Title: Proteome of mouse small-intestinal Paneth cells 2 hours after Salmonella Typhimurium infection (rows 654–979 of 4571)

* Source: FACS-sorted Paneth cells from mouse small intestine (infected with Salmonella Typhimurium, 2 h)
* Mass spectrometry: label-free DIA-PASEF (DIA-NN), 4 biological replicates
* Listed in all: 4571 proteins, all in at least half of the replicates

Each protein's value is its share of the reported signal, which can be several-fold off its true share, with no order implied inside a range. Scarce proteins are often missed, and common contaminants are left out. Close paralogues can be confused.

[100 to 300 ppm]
* Aars1
* Abcf1
* Acadm
* Acbd3
* Acin1
* Aco1
* Acot7
* Acsl1
* Actr1a
* Actr1b
* Acy1
* Acy3
* Adh1
* Adh5
* Adrm1
* Adss2
* Aimp1
* Ak3
* Akr1c13
* Akr7a2
* Aldh2
* Anp32b
* Anxa11
* Anxa13
* Anxa2
* Anxa7
* Ap1b1
* Apex1
* Arf6
* Arfip1
* Arglu1
* Arhgap1
* Arl1
* Arl8b
* Arpc5
* Ass1
* Atox1
* Atp5f1e
* Atp5mf
* Atp6v1a
* B2m
* Bag6
* Banf1
* Btf3
* Bub3
* C1qbp
* C2cd6
* Calu
* Camk2d
* Camsap3
* Cand1
* Capn1
* Caprin1
* Carhsp1
* Cbr1
* Cbx3
* Ccdc47
* Cdc37
* Cdipt
* Cenpv
* Cers2
* Cers6
* Cfi
* Chchd3
* Chmp1b2
* Chmp4b
* Cndp2
* Cotl1
* Cox4i1
* Cox6c
* Csde1
* Csrp1
* Cstb
* Ctnnb1
* Ctsa
* Ctsb
* Ctsd
* Dazap1
* Dcakd
* Ddrgk1
* Ddx1
* Ddx17
* Ddx21
* Ddx39a
* Ddx3y
* Dhx15
* Dlst
* Dnaja1
* Dnaja2
* Dnajc1
* Dnm2
* Dnttip2
* Dpm3
* Dpp3
* Dsp
* Dync1h1
* Dync1li1
* Dynlrb1
* Echs1
* Eci1
* Efhd2
* Eif1
* Eif2a
* Eif3m
* Eif4g2
* Eif5b
* Elapor1
* Elavl1
* Elob
* Eloc
* Eppk1
* Erlin2
* Etf1
* FAM120A
* Fam3d
* Farsb
* Fdps
* Fh
* Fkbp3
* Fndc3a
* Fubp1
* Fus
* G3bp1
* G6pdx
* Galnt12
* Gbf1
* Gcc2
* Glb1
* Glod4
* Glul
* Gmppa
* Gmps
* Golph3
* Gosr2
* Gpd1l
* Gpi
* Gpx1
* Gstt1
* Guca2b
* Guk1
* Hibadh
* Hid1
* Hmga1
* Hnrnpa0
* Hopx
* Hpd
* Hprt1
* Hras
* Ide
* Ilvbl
* Inpp5f
* Iqgap1
* Jagn1
* Jpt2
* Khdrbs1
* Khsrp
* Kif5b
* Kit
* Kpnb1
* Lamp2
* Larp1
* Larp4
* Lbr
* Lcp1
* Lgals9
* Lmnb2
* Lrrc47
* Lta4h
* Luc7l2
* Lypla1
* Lypla2
* Man2a1
* Map7
* Mapk3
* Mars1
* Mat2a
* Mcm5
* Mcts1
* Mcu
* Mesd
* Mettl26
* Mia3
* Mtap
* Mtco2
* Mtdh
* Mthfd1
* Mvp
* Myh14
* Myo1a
* Naga
* Nap1l4
* Napa
* Naxd
* Ndufa13
* Ndufa2
* Ndufs1
* Ndufs3
* Ndufv1
* Nedd4
* Nherf1
* Nop56
* Nop58
* Npepps
* Nploc4
* Nsf
* Nucb1
* Nucks1
* Nudcd1
* Nutf2
* Ociad2
* Osbp
* Pawr
* Pcna
* Pdap1
* Pdhb
* Pdxk
* Pepd
* Pfas
* Pgls
* Pglyrp1
* Pgrmc2
* Phgdh
* Pitpna
* Plec
* Plpbp
* Pnpo
* Pof1b
* Pon3
* Ppp2cb
* Ppp2r1a
* Prep
* Prkar2a
* Prpf19
* Psat1
* Psma1
* Psma3
* Psma7
* Psmb4
* Psmc1
* Psmc3
* Psmc5
* Psmc6
* Psmd1
* Psmd11
* Psmd3
* Ptbp3
* Ptpa
* Purb
* Pycr2
* Pycr3
* Pygb
* Qars1
* QNG1
* Rab10
* Rab18
* Rab25
* Rab27a
* Rab27b
* Rab5c
* Rab8a
* Rad23b
* Rbbp4
* Rbm14
* Rbm47
* Rbm8a
* Rbx1
* Reep5
* Rep15
* Rer1
* Rnps1
* Rps6ka1
* Rtn3
* S100a11
* S100a13
* S100a6
* Sap18
* Sarnp
* Scamp1
* Scfd1
* Scin
* Sec23ip
* Sec24a
* Sel1l
* Sf3a3
* Sf3b2
* Sf3b3
* Sf3b5
* Skp1
* Slc12a2
* Slc25a1
* Slc35a2
* Slc38a10
* Sltm
* Snrnp70
* Snrpa
* Snu13
* Spr
* Sptbn1
* Srp14
* Srsf5
* Ssb
* Stmn1
* Stx5
* Syne2
* Tbca
* Tecr
* Thrap3
* Tjp1
* Tmx1
* Tpm4
* Tra2b
* Trim28
* Tst
* Txndc12
* Txnrd1
* U2af1
* Uap1
* Ube2e1
* Ube2v1
* Uqcrc1
* Usp5
* Vamp3
* Vamp8
* Vasp
* Wasf2
* Ythdf3